== CSNK2B – Casein kinase II subunit beta, Macaca mulatta ==

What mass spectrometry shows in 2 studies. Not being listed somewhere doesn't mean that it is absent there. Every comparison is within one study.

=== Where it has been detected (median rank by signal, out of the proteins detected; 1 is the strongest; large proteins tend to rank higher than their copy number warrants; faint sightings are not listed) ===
* seminal plasma — no. 420 of 1600 (1 study)
* supramarginal gyrus — no. 1100 of 6200 (1 study)
* hippocampus — no. 1200 of 5800 (1 study)
* superior temporal gyrus — no. 1200 of 6000 (1 study)
* hypothalamus — no. 1300 of 6100 (1 study)
* thymus — no. 1400 of 6800 (1 study)
* frontal pole — no. 1400 of 6000 (1 study)
* cecum — no. 1700 of 6500 (1 study)
* pituitary gland — no. 1800 of 7200 (1 study)
* skin of back — no. 1600 of 5300 (1 study)
* femoral vein — no. 1200 of 3300 (1 study)
* pancreas — no. 1700 of 5300 (1 study)
* ovary — no. 1600 of 4400 (1 study)
* spleen — no. 2100 of 6400 (1 study)
* adrenal gland — no. 2200 of 7100 (1 study)
* aortic arch — no. 1900 of 4800 (1 study)
* kidney — no. 2100 of 5900 (1 study)
* thyroid gland — no. 1900 of 5000 (1 study)
* uterus — no. 1900 of 4800 (1 study)
* stomach — no. 2200 of 6600 (1 study)
* ileocecum — no. 2100 of 5300 (1 study)
* carotid artery — no. 2000 of 4500 (1 study)
* lung — no. 2400 of 6200 (1 study)
* fallopian tube — no. 2500 of 6400 (1 study)
* duodenum — no. 2400 of 5900 (1 study)
* liver — no. 2300 of 4900 (1 study)
* femoral artery — no. 2000 of 3500 (1 study)